# Drosophila melanogaster ATPsynbetaL ATP synthase subunit beta

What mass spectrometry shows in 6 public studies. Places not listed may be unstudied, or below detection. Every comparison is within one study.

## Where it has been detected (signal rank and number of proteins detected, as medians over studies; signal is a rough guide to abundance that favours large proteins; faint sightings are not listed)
• testis [#63 of 5700 (1 study)]
• whole body [#940 of 4300 (2 studies, 920 to 970)]
• prepupa [#3000 of 6900 (1 study)]

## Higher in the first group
• heterozygous atg2 mutation vs mtDNA mutator alone, in whole third instar Drosophila melanogaster larvae: 4.7× (n=4)
• heterozygous dilp1 mutation vs mtDNA mutator alone, in whole third instar Drosophila melanogaster larvae: 3.9× (n=4)

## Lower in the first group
• salm knockdown vs wild type, in indirect flight muscles of adult Drosophila melanogaster: 2.4× (n=2)
• POLγ exonuclease-deficient mtDNA mutator vs tamas wild-type control, in whole third instar Drosophila melanogaster larvae: 6.4× (n=4)
• Lsp2 knockdown vs control, in Drosophila melanogaster prepupae: 8.1× (n=6)

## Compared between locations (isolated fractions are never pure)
• jump muscle vs flight muscle, in Drosophila melanogaster: 10× lower (n=2)